Title: Rattus norvegicus Spata20 Spermatogenesis-associated protein 20

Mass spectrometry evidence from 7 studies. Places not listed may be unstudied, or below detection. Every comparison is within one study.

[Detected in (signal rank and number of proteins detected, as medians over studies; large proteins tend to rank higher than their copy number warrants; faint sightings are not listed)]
  spermatids [rank 41 of 4200 (1 study)]
  spermatocytes [rank 89 of 4300 (1 study)]
  testis [rank 280 of 3000 (4 studies, 93 to 380)]
  muscle [rank 540 of 1400 (1 study)]
  skeletal muscle [rank 850 of 1700 (1 study)]
  lung [rank 1200 of 2700 (1 study)]
  Sertoli cells [rank 1800 of 4400 (1 study)]
  INS-1E cells [rank 6400 of 10000 (1 study)]

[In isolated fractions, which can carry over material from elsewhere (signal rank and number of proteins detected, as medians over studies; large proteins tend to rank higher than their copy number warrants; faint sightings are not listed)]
  spermatids, manchette [rank 84 of 1700 (1 study)]

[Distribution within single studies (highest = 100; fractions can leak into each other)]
  liver 100, testis 89, skeletal muscle 55, heart 32, down to lung 26
  fractions of INS-1E cells: cytoplasm 100, whole 24

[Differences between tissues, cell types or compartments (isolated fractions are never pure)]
  Rattus norvegicus INS-1E cells | cytoplasm vs total lysate | 2.6-fold higher (n=3)
  Rattus norvegicus | kidney vs lung | 18-fold lower (n=8, technical repeats)
  Rattus norvegicus | skeletal muscle vs heart | 2-fold higher (n=8, technical repeats)
  Rattus norvegicus | testis vs kidney | 48-fold higher (n=4)